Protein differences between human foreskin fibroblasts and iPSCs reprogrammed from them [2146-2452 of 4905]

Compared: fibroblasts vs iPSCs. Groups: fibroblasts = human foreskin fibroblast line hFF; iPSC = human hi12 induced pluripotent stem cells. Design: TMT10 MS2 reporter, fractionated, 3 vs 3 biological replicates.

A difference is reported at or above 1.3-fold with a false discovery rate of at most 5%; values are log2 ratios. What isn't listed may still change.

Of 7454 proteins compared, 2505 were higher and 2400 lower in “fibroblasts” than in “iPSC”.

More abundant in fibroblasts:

| gene | description | log2 fold change | q |
| --- | --- | --- | --- |
| ESYT1 | Extended synaptotagmin-1 | +1.4 | 4e-06 |
| RRBP1 | Ribosome-binding protein 1 | +1.4 | 5e-06 |
| SFT2D2 | Vesicle transport protein SFT2B | +1.4 | 0.001 |
| PLEKHB2 | Pleckstrin homology domain-containing family B member 2 | +1.4 | 7e-05 |
| GM2A | Ganglioside GM2 activator | +1.4 | 0.0007 |
| DCTN3 | Dynactin subunit 3 | +1.4 | 3e-05 |
| RAB14 | Ras-related protein Rab-14 | +1.4 | 2e-05 |
| ARL15 | ADP-ribosylation factor-like protein 15 | +1.4 | 0.0007 |
| ATG4B | Cysteine protease ATG4B | +1.4 | 0.004 |
| ABCD1 | ATP-binding cassette sub-family D member 1 | +1.4 | 6e-06 |
| ME1 | NADP-dependent malic enzyme | +1.4 | 1e-05 |
| MPV17 | Mitochondrial inner membrane protein Mpv17 | +1.4 | 5e-05 |
| SYPL1 | Synaptophysin-like protein 1 | +1.4 | 0.0005 |
| DNMBP | Dynamin-binding protein | +1.4 | 6e-06 |
| FOXK1 | Forkhead box protein K1 | +1.4 | 4e-06 |
| UBE3C | Ubiquitin-protein ligase E3C | +1.4 | 8e-06 |
| SRPRA | Signal recognition particle receptor subunit alpha | +1.3 | 2e-06 |
| FSTL1 | Follistatin-related protein 1 | +1.3 | 8e-06 |
| MTMR6 | Phosphatidylinositol-3,5-bisphosphate 3-phosphatase MTMR6 | +1.3 | 3e-06 |
| MAP1B | Microtubule-associated protein 1B | +1.3 | 0.0002 |
| BAG3 | BAG family molecular chaperone regulator 3 | +1.3 | 0.0001 |
| TACC1 | Transforming acidic coiled-coil-containing protein 1 | +1.3 | 5e-05 |
| MYO9B | Unconventional myosin-IXb | +1.3 | 4e-06 |
| PRKACB | cAMP-dependent protein kinase catalytic subunit beta | +1.3 | 1e-05 |
| THBS3 | Thrombospondin-3 | +1.3 | 0.0004 |
| TBC1D10B | TBC1 domain family member 10B | +1.3 | 0.0003 |
| GARRE1 | Granule associated Rac and RHOG effector protein 1 | +1.3 | 0.001 |
| VPS35 | Vacuolar protein sorting-associated protein 35 | +1.3 | 2e-05 |
| WDR13 | WD repeat-containing protein 13 | +1.3 | 0.0002 |
| CMTR2 | Cap-specific mRNA (nucleoside-2'-O-)-methyltransferase 2 | +1.3 | 0.0003 |
| NFKBIB | NF-kappa-B inhibitor beta | +1.3 | 5e-05 |
| VPS39 | Vam6/Vps39-like protein | +1.3 | 1e-05 |
| THY1 | Thy-1 membrane glycoprotein | +1.3 | 6e-05 |
| GALNS | N-acetylgalactosamine-6-sulfatase | +1.3 | 5e-06 |
| AAK1 | AP2-associated protein kinase 1 | +1.3 | 6e-06 |
| TPBG | Trophoblast glycoprotein | +1.3 | 4e-06 |
| PTEN | Phosphatidylinositol 3,4,5-trisphosphate 3-phosphatase and dual-specificity protein phosphatase PTEN | +1.3 | 2e-05 |
| SOS1 | Son of sevenless homolog 1 | +1.3 | 7e-05 |
| MGAT1 | Alpha-1,3-mannosyl-glycoprotein 2-beta-N-acetylglucosaminyltransferase | +1.3 | 3e-06 |
| GAMT | Guanidinoacetate N-methyltransferase | +1.3 | 0.0002 |
| HADHB | Trifunctional enzyme subunit beta, mitochondrial | +1.3 | 7e-05 |
| ARHGAP10 | Rho GTPase-activating protein 10 | +1.3 | 0.008 |
| DGKA | Diacylglycerol kinase alpha | +1.3 | 3e-06 |
| COX7A2 | Cytochrome c oxidase subunit 7A2, mitochondrial | +1.3 | 0.0002 |
| COBLL1 | Cordon-bleu protein-like 1 | +1.3 | 7e-05 |
| SEPTIN2 | Septin-2 | +1.3 | 0.0001 |
| RBMS1 | RNA-binding motif, single-stranded-interacting protein 1 | +1.3 | 3e-06 |
| DECR2 | Peroxisomal 2,4-dienoyl-CoA reductase [(3E)-enoyl-CoA-producing] | +1.3 | 3e-05 |
| PPP1CB | Serine/threonine-protein phosphatase PP1-beta catalytic subunit | +1.3 | 0.0002 |
| TMEM179B | Transmembrane protein 179B | +1.3 | 0.001 |
| MTHFSD | Methenyltetrahydrofolate synthase domain-containing protein | +1.3 | 0.0001 |
| VPS26C | Vacuolar protein sorting-associated protein 26C | +1.3 | 0.0001 |
| FAM177A1 | Protein FAM177A1 | +1.3 | 0.008 |
| PKD2 | Polycystin-2 | +1.3 | 2e-05 |
| PLIN2 | Perilipin-2 | +1.3 | 7e-05 |
| TMEM106B | Transmembrane protein 106B | +1.3 | 0.0002 |
| RASSF2 | Ras association domain-containing protein 2 | +1.3 | 0.0004 |
| RENBP | N-acylglucosamine 2-epimerase | +1.3 | 0.002 |
| ACTR3 | Actin-related protein 3 | +1.3 | 6e-05 |
| DCBLD2 | Discoidin, CUB and LCCL domain-containing protein 2 | +1.3 | 3e-05 |
| PAX3 | Paired box protein Pax-3 | +1.3 | 0.009 |
| STIM1 | Stromal interaction molecule 1 | +1.3 | 0.005 |
| GDI1 | Rab GDP dissociation inhibitor alpha | +1.3 | 3e-05 |
| MTPN | Myotrophin | +1.3 | 0.0009 |
| COPG1 | Coatomer subunit gamma-1 | +1.3 | 5e-05 |
| P3H2 | Prolyl 3-hydroxylase 2 | +1.3 | 1e-05 |
| GIPC1 | PDZ domain-containing protein GIPC1 | +1.3 | 1e-05 |
| NAGLU | Alpha-N-acetylglucosaminidase | +1.3 | 0.0001 |
| ARPC4 | Actin-related protein 2/3 complex subunit 4 | +1.3 | 3e-06 |
| MSRB2 | Methionine-R-sulfoxide reductase B2, mitochondrial | +1.3 | 0.0002 |
| SCP2 | Sterol carrier protein 2 | +1.3 | 2e-06 |
| TMSB10 | Thymosin beta-10 | +1.3 | 8e-05 |
| TAX1BP1 | Tax1-binding protein 1 | +1.3 | 2e-06 |
| CD9 | CD9 antigen | +1.3 | 0.001 |
| VPS50 | Syndetin | +1.3 | 2e-05 |
| FYTTD1 | UAP56-interacting factor | +1.3 | 0.0007 |
| CD276 | CD276 antigen | +1.3 | 0.0003 |
| FKBP14 | Peptidyl-prolyl cis-trans isomerase FKBP14 | +1.3 | 2e-05 |
| FOXK2 | Forkhead box protein K2 | +1.3 | 1e-05 |
| VAC14 | Protein VAC14 homolog | +1.3 | 2e-06 |
| GNA11 | Guanine nucleotide-binding protein subunit alpha-11 | +1.3 | 2e-05 |
| GDAP2 | Ganglioside-induced differentiation-associated protein 2 | +1.3 | 6e-06 |
| ACAA1 | 3-ketoacyl-CoA thiolase, peroxisomal | +1.3 | 1e-05 |
| ACADS | Short-chain specific acyl-CoA dehydrogenase, mitochondrial | +1.3 | 0.008 |
| ANO10 | Anoctamin-10 | +1.3 | 0.0008 |
| EPDR1 | Mammalian ependymin-related protein 1 | +1.3 | 0.001 |
| FKBP15 | FK506-binding protein 15 | +1.3 | 2e-06 |
| TMSB4X | Thymosin beta-4 | +1.3 | 0.0008 |
| PLA2G15 | Lysosomal phospholipase A and acyltransferase | +1.3 | 8e-05 |
| PPIB | Peptidyl-prolyl cis-trans isomerase B | +1.3 | 0.0003 |
| RAD23A | UV excision repair protein RAD23 homolog A | +1.3 | 2e-06 |
| USE1 | Vesicle transport protein USE1 | +1.3 | 3e-06 |
| CNN1 | Calponin-1 | +1.3 | 2e-06 |
| KCTD10 | BTB/POZ domain-containing adapter for CUL3-mediated RhoA degradation protein 3 | +1.3 | 1e-05 |
| CUTA | Protein CutA | +1.3 | 0.0002 |
| COPB1 | Coatomer subunit beta | +1.3 | 0.0006 |
| EHHADH | Peroxisomal bifunctional enzyme | +1.3 | 0.004 |
| USP3 | Ubiquitin carboxyl-terminal hydrolase 3 | +1.3 | 0.0002 |
| ARHGAP17 | Rho GTPase-activating protein 17 | +1.3 | 4e-05 |
| ITGA11 | Integrin alpha-11 | +1.3 | 0.0002 |
| GNA12 | Guanine nucleotide-binding protein subunit alpha-12 | +1.3 | 7e-05 |
| ASAH1 | Acid ceramidase | +1.3 | 6e-05 |
| PURB | Transcriptional regulator protein Pur-beta | +1.3 | 1e-05 |
| ARF6 | ADP-ribosylation factor 6 | +1.3 | 5e-05 |
| BLOC1S5 | Biogenesis of lysosome-related organelles complex 1 subunit 5 | +1.3 | 6e-05 |
| FAM171A1 | Protein FAM171A1 | +1.3 | 0.0004 |
| SIL1 | Nucleotide exchange factor SIL1 | +1.3 | 7e-06 |
| CLDND1 | Claudin domain-containing protein 1 | +1.3 | 6e-05 |
| PCYOX1 | Prenylcysteine oxidase 1 | +1.3 | 2e-05 |
| RAB12 | Ras-related protein Rab-12 | +1.3 | 4e-05 |
| SLC17A5 | Sialin | +1.3 | 1e-05 |
| CARS2 | Probable cysteine--tRNA ligase, mitochondrial | +1.3 | 3e-05 |
| ITPR3 | Inositol 1,4,5-trisphosphate-gated calcium channel ITPR3 | +1.3 | 4e-06 |
| MYO5A | Unconventional myosin-Va | +1.3 | 9e-06 |
| RTL8A/RTL8C/RTL8B | Retrotransposon Gag-like protein 8A | +1.3 | 0.0001 |
| DTNBP1 | Dysbindin | +1.3 | 4e-05 |
| PGM1 | Phosphoglucomutase-1 | +1.3 | 2e-06 |
| DYNC1I2 | Cytoplasmic dynein 1 intermediate chain 2 | +1.3 | 0.005 |
| FGFR1 | Fibroblast growth factor receptor 1 | +1.3 | 7e-05 |
| NECAP2 | Adaptin ear-binding coat-associated protein 2 | +1.3 | 4e-06 |
| CENPC | Centromere protein C | +1.2 | 0.0006 |
| AP3B1 | AP-3 complex subunit beta-1 | +1.2 | 5e-06 |
| PPFIBP1 | Liprin-beta-1 | +1.2 | 1e-05 |
| SWAP70 | Switch-associated protein 70 | +1.2 | 2e-06 |
| ANKMY2 | Ankyrin repeat and MYND domain-containing protein 2 | +1.2 | 0.0003 |
| MAPK1 | Mitogen-activated protein kinase 1 | +1.2 | 0.0003 |
| CDA | Cytidine deaminase | +1.2 | 0.0004 |
| CD55 | Complement decay-accelerating factor | +1.2 | 3e-06 |
| UGGT1 | UDP-glucose:glycoprotein glucosyltransferase 1 | +1.2 | 1e-06 |
| UFM1 | Ubiquitin-fold modifier 1 | +1.2 | 0.01 |
| CYLD | Ubiquitin carboxyl-terminal hydrolase CYLD | +1.2 | 0.001 |
| P4HTM | Transmembrane prolyl 4-hydroxylase | +1.2 | 0.0002 |
| GALK2 | N-acetylgalactosamine kinase | +1.2 | 1e-05 |
| VPS52 | Vacuolar protein sorting-associated protein 52 homolog | +1.2 | 0.0009 |
| URM1 | Ubiquitin-related modifier 1 | +1.2 | 0.01 |
| POFUT1 | GDP-fucose protein O-fucosyltransferase 1 | +1.2 | 1e-05 |
| PDE4DIP | Myomegalin | +1.2 | 0.01 |
| RABIF | Guanine nucleotide exchange factor MSS4 | +1.2 | 0.0002 |
| AP2S1 | AP-2 complex subunit sigma | +1.2 | 2e-05 |
| LRCH2 | Leucine-rich repeat and calponin homology domain-containing protein 2 | +1.2 | 0.0002 |
| RETSAT | All-trans-retinol 13,14-reductase | +1.2 | 0.0003 |
| EML1 | Echinoderm microtubule-associated protein-like 1 | +1.2 | 6e-05 |
| PEAK1 | Inactive tyrosine-protein kinase PEAK1 | +1.2 | 5e-05 |
| COX6B1 | Cytochrome c oxidase subunit 6B1 | +1.2 | 5e-06 |
| TRIM4 | E3 ubiquitin-protein ligase TRIM4 | +1.2 | 0.0001 |
| TUSC3 | Dolichyl-diphosphooligosaccharide--protein glycosyltransferase subunit TUSC3 | +1.2 | 0.0002 |
| ZDHHC5 | Palmitoyltransferase ZDHHC5 | +1.2 | 6e-05 |
| DCTN1 | Dynactin subunit 1 | +1.2 | 3e-06 |
| DOP1B | Protein DOP1B | +1.2 | 0.0002 |
| ADCY9 | Adenylate cyclase type 9 | +1.2 | 0.001 |
| NAV3 | Neuron navigator 3 | +1.2 | 0.001 |
| DYNLRB1/DYNLRB2 | Dynein light chain roadblock-type 1 | +1.2 | 0.0007 |
| VPS28 | Vacuolar protein sorting-associated protein 28 homolog | +1.2 | 0.001 |

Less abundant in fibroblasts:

| gene name | description | log2 fold change | q |
| --- | --- | --- | --- |
| CCDC85C | Coiled-coil domain-containing protein 85C | -1.0 | 0.0004 |
| DCAF16 | DDB1- and CUL4-associated factor 16 | -1.0 | 0.004 |
| NEO1 | Neogenin | -1.0 | 0.0003 |
| BRD9 | Bromodomain-containing protein 9 | -1.0 | 0.0006 |
| ZNF316 | Zinc finger protein 316 | -1.0 | 0.0006 |
| COQ8A | Atypical kinase COQ8A, mitochondrial | -1.0 | 0.0007 |
| WDR43 | WD repeat-containing protein 43 | -1.0 | 2e-05 |
| NOP16 | Nucleolar protein 16 | -1.0 | 6e-05 |
| RFC3 | Replication factor C subunit 3 | -1.0 | 0.0003 |
| MMP15 | Matrix metalloproteinase-15 | -1.0 | 3e-05 |
| ACD | Adrenocortical dysplasia protein homolog | -1.0 | 0.002 |
| RRP1 | Ribosomal RNA processing protein 1 homolog A | -1.0 | 2e-05 |
| UTP6 | U3 small nucleolar RNA-associated protein 6 homolog | -1.0 | 7e-05 |
| SLX9 | Ribosome biogenesis protein SLX9 homolog | -1.0 | 0.0001 |
| RBPJ | Recombining binding protein suppressor of hairless | -1.0 | 9e-05 |
| N4BP2 | NEDD4-binding protein 2 | -0.9 | 0.03 |
| DHX37 | Probable ATP-dependent RNA helicase DHX37 | -0.9 | 9e-06 |
| EIF4EBP2 | Eukaryotic translation initiation factor 4E-binding protein 2 | -0.9 | 0.008 |
| SIVA1 | Apoptosis regulatory protein Siva | -0.9 | 0.0004 |
| BUD23 | 18S rRNA (guanine-N(7))-methyltransferase | -0.9 | 0.0005 |
| RPL37 | Large ribosomal subunit protein eL37 | -0.9 | 0.006 |
| PCGF6 | Polycomb group RING finger protein 6 | -0.9 | 0.0002 |
| CTPS2 | CTP synthase 2 | -0.9 | 4e-05 |
| TTC31 | Tetratricopeptide repeat protein 31 | -0.9 | 0.01 |
| CCDC137 | Coiled-coil domain-containing protein 137 | -0.9 | 0.0003 |
| ZNHIT2 | Zinc finger HIT domain-containing protein 2 | -0.9 | 0.001 |
| SMARCC1 | SWI/SNF complex subunit SMARCC1 | -0.9 | 4e-06 |
| ARHGAP11A | Rho GTPase-activating protein 11A | -0.9 | 0.0001 |
| MTO1 | 5-taurinomethyluridine-[tRNA] synthase subunit MTO1, mitochondrial | -0.9 | 0.004 |
| RBM4 | RNA-binding protein 4 | -0.9 | 8e-06 |
| ARVCF | Splicing regulator ARVCF | -0.9 | 0.0001 |
| RRM2 | Ribonucleoside-diphosphate reductase subunit M2 | -0.9 | 7e-05 |
| KIAA0319L | Dyslexia-associated protein KIAA0319-like protein | -0.9 | 0.0002 |
| DNMT1 | DNA (cytosine-5)-methyltransferase 1 | -0.9 | 5e-06 |
| TAF9 | Transcription initiation factor TFIID subunit 9 | -0.9 | 3e-05 |
| HSPA14 | Heat shock 70 kDa protein 14 | -0.9 | 2e-05 |
| TEFM | Transcription elongation factor, mitochondrial | -0.9 | 0.03 |
| ATP6AP2 | Renin receptor | -0.9 | 0.0001 |
| WTAP | Pre-mRNA-splicing regulator WTAP | -0.9 | 1e-05 |
| DIS3L | DIS3-like exonuclease 1 | -0.9 | 0.009 |
| ACTR5 | Actin-related protein 5 | -0.9 | 5e-05 |
| SUMO2 | Small ubiquitin-related modifier 2 | -0.9 | 0.002 |
| CDK2AP1/CDK2AP2 | Cyclin-dependent kinase 2-associated protein 1 | -0.9 | 0.0002 |
| MAK16 | Protein MAK16 homolog | -0.9 | 0.0002 |
| KIF14 | Kinesin-like protein KIF14 | -0.9 | 4e-05 |
| DDX27 | Probable ATP-dependent RNA helicase DDX27 | -0.9 | 3e-05 |
| SPAG5 | Sperm-associated antigen 5 | -0.9 | 1e-05 |
| PRMT6 | Protein arginine N-methyltransferase 6 | -0.9 | 0.0008 |
| HNRNPM | Heterogeneous nuclear ribonucleoprotein M | -0.9 | 9e-06 |
| SPTBN2 | Spectrin beta chain, non-erythrocytic 2 | -0.9 | 4e-05 |
| COQ5 | 2-methoxy-6-polyprenyl-1,4-benzoquinol methylase, mitochondrial | -0.9 | 0.0002 |
| ZBTB48 | Zinc finger and BTB domain-containing protein 48 | -0.9 | 0.001 |
| REXO1 | RNA exonuclease 1 homolog | -0.9 | 0.01 |
| HAUS7 | HAUS augmin-like complex subunit 7 | -0.9 | 0.0005 |
| NXT1/NXT2 | NTF2-related export protein 1 | -0.9 | 0.0007 |
| FBXO21 | F-box only protein 21 | -0.9 | 0.009 |
| SMCR8 | Guanine nucleotide exchange protein SMCR8 | -0.9 | 7e-05 |
| TRPC4AP | Short transient receptor potential channel 4-associated protein | -0.9 | 0.0003 |
| TRNAU1AP | tRNA selenocysteine 1-associated protein 1 | -0.9 | 0.002 |
| CARHSP1 | Calcium-regulated heat-stable protein 1 | -0.9 | 0.002 |
| GIGYF1 | GRB10-interacting GYF protein 1 | -0.9 | 5e-05 |
| RAD51 | DNA repair protein RAD51 homolog 1 | -0.9 | 0.0006 |
| MAGI1 | Membrane-associated guanylate kinase, WW and PDZ domain-containing protein 1 | -0.9 | 1e-05 |
| CCDC71 | Coiled-coil domain-containing protein 71 | -0.9 | 0.01 |
| EPHB4 | Ephrin type-B receptor 4 | -0.9 | 0.0006 |
| MTHFS | 5-formyltetrahydrofolate cyclo-ligase | -0.9 | 0.0008 |
| PIK3C2A | Phosphatidylinositol 4-phosphate 3-kinase C2 domain-containing subunit alpha | -0.9 | 1e-05 |
| CNOT11 | CCR4-NOT transcription complex subunit 11 | -0.9 | 2e-05 |
| FANCA | Fanconi anemia group A protein | -0.9 | 0.0002 |
| POLR2K | DNA-directed RNA polymerases I, II, and III subunit RPABC4 | -0.9 | 0.01 |
| ERICH5 | Glutamate-rich protein 5 | -0.9 | 0.01 |
| MTREX | Exosome RNA helicase MTR4 | -0.9 | 0.0001 |
| ARID1A | AT-rich interactive domain-containing protein 1A | -0.9 | 0.007 |
| YARS2 | Tyrosine--tRNA ligase, mitochondrial | -0.9 | 2e-05 |
| SLTM | SAFB-like transcription modulator | -0.9 | 7e-06 |
| EHMT2 | Histone-lysine N-methyltransferase EHMT2 | -0.9 | 6e-06 |
| SNAPC1 | snRNA-activating protein complex subunit 1 | -0.9 | 0.0004 |
| KHDC4 | KH homology domain-containing protein 4 | -0.9 | 5e-05 |
| SUCO | SUN domain-containing ossification factor | -0.9 | 0.006 |
| ZMAT2 | Zinc finger matrin-type protein 2 | -0.9 | 4e-05 |
| TRIM27 | Zinc finger protein RFP | -0.9 | 0.001 |
| RNPS1 | RNA-binding protein with serine-rich domain 1 | -0.9 | 0.0001 |
| SNRPD3 | Small nuclear ribonucleoprotein Sm D3 | -0.9 | 4e-05 |
| SIN3A | Paired amphipathic helix protein Sin3a | -0.9 | 1e-05 |
| ZBTB44 | Zinc finger and BTB domain-containing protein 44 | -0.9 | 0.03 |
| NDUFAF7 | Protein arginine methyltransferase NDUFAF7, mitochondrial | -0.9 | 0.0002 |
| HNRNPA0 | Heterogeneous nuclear ribonucleoprotein A0 | -0.9 | 2e-05 |
| ZNF593 | Zinc finger protein 593 | -0.9 | 0.001 |
| CTCF | Transcriptional repressor CTCF | -0.9 | 0.005 |
| VCAN | Versican core protein | -0.9 | 5e-05 |
| TCOF1 | Treacle protein | -0.9 | 2e-05 |
| CTSC | Dipeptidyl peptidase 1 | -0.9 | 0.0002 |
| TKT | Transketolase | -0.9 | 1e-05 |
| PES1 | Pescadillo homolog | -0.9 | 0.0001 |
| SNCA | Alpha-synuclein | -0.9 | 4e-05 |
| NLE1 | Notchless protein homolog 1 | -0.9 | 0.0007 |
| PHGDH | D-3-phosphoglycerate dehydrogenase | -0.9 | 6e-05 |
| NOB1 | RNA-binding protein NOB1 | -0.9 | 0.0001 |
| UBXN7 | UBX domain-containing protein 7 | -0.9 | 1e-05 |
| NFYC | Nuclear transcription factor Y subunit gamma | -0.9 | 0.0003 |
| ZNF638 | Zinc finger protein 638 | -0.9 | 4e-05 |
| ZNF24 | Zinc finger protein 24 | -0.9 | 0.002 |
| THOC3 | THO complex subunit 3 | -0.9 | 0.0001 |
| IFRD2 | Interferon-related developmental regulator 2 | -0.9 | 0.0003 |
| KSR1 | Kinase suppressor of Ras 1 | -0.9 | 0.01 |
| CARMIL2 | Capping protein, Arp2/3 and myosin-I linker protein 2 | -0.9 | 8e-05 |
| SMPD4 | Sphingomyelin phosphodiesterase 4 | -0.9 | 1e-05 |
| ATP2A3 | Sarcoplasmic/endoplasmic reticulum calcium ATPase 3 | -0.9 | 0.0007 |
| ERCC6L | DNA excision repair protein ERCC-6-like | -0.9 | 4e-05 |
| MEX3C | RNA-binding E3 ubiquitin-protein ligase MEX3C | -0.9 | 0.002 |
| RPP25L | Ribonuclease P protein subunit p25-like protein | -0.9 | 0.001 |
| SGO2 | Shugoshin 2 | -0.9 | 0.01 |
| YTHDF2 | YTH domain-containing family protein 2 | -0.9 | 1e-05 |
| RNF5 | E3 ubiquitin-protein ligase RNF5 | -0.9 | 0.002 |
| SCLY | Selenocysteine lyase | -0.9 | 0.0008 |
| TRMT5 | tRNA (guanine(37)-N(1))-methyltransferase | -0.9 | 1e-05 |
| GPRC5B | G-protein coupled receptor family C group 5 member B | -0.9 | 0.02 |
| SDAD1 | Protein SDA1 homolog | -0.9 | 0.0003 |
| HSDL1 | Inactive hydroxysteroid dehydrogenase-like protein 1 | -0.9 | 0.0008 |
| RASSF3 | Ras association domain-containing protein 3 | -0.9 | 0.0003 |
| PRIM2 | DNA primase large subunit | -0.9 | 0.0007 |
| TDP1 | Tyrosyl-DNA phosphodiesterase 1 | -0.9 | 3e-05 |
| DHX36 | ATP-dependent DNA/RNA helicase DHX36 | -0.9 | 7e-05 |
| SDE2 | Splicing regulator SDE2 | -0.9 | 2e-05 |
| PCLAF | PCNA-associated factor | -0.9 | 8e-05 |
| SNRPF | Small nuclear ribonucleoprotein F | -0.9 | 0.0001 |
| RNF20 | E3 ubiquitin-protein ligase BRE1A | -0.9 | 3e-05 |
| NOC2L | Nucleolar complex protein 2 homolog | -0.9 | 0.0005 |
| MAP2K7 | Dual specificity mitogen-activated protein kinase kinase 7 | -0.9 | 0.0002 |
| RBIS | Ribosomal biogenesis factor | -0.9 | 0.0004 |
| DIPK2A | Divergent protein kinase domain 2A | -0.9 | 0.0001 |
| VRK1 | Serine/threonine-protein kinase VRK1 | -0.9 | 0.002 |
| TAF5 | Transcription initiation factor TFIID subunit 5 | -0.9 | 0.008 |
| RALGAPB | Ral GTPase-activating protein subunit beta | -0.9 | 0.0001 |
| OTUD6B | Deubiquitinase OTUD6B | -0.9 | 0.004 |
| RRP1B | Ribosomal RNA processing protein 1 homolog B | -0.9 | 0.0002 |
| GMDS | GDP-mannose 4,6 dehydratase | -0.9 | 0.03 |
| DTNA | Dystrobrevin alpha | -0.9 | 3e-05 |
| SV2A | Synaptic vesicle glycoprotein 2A | -0.9 | 4e-05 |
| MAU2 | MAU2 chromatid cohesion factor homolog | -0.9 | 0.0005 |
| ABT1 | Activator of basal transcription 1 | -0.9 | 0.04 |
| OFD1 | Centriole and centriolar satellite protein OFD1 | -0.9 | 9e-05 |
| LRWD1 | Leucine-rich repeat and WD repeat-containing protein 1 | -0.9 | 6e-05 |
| CAD | Multifunctional protein CAD | -0.9 | 7e-06 |
| MPHOSPH10 | U3 small nucleolar ribonucleoprotein protein MPP10 | -0.9 | 9e-06 |
| NCAPH2 | Condensin-2 complex subunit H2 | -0.9 | 6e-05 |
| FZD7 | Frizzled-7 | -0.9 | 4e-05 |
| HSPE1 | 10 kDa heat shock protein, mitochondrial | -0.9 | 4e-05 |
| RUVBL1 | RuvB-like 1 | -0.9 | 9e-06 |
| WDR46 | WD repeat-containing protein 46 | -0.9 | 0.0006 |
| ZC3H11A | Zinc finger CCCH domain-containing protein 11A | -0.9 | 0.0001 |
| USP36 | Ubiquitin carboxyl-terminal hydrolase 36 | -0.9 | 1e-05 |
| ZBED1 | E3 SUMO-protein ligase ZBED1 | -0.9 | 6e-05 |
| SFN | 14-3-3 protein sigma | -0.9 | 4e-05 |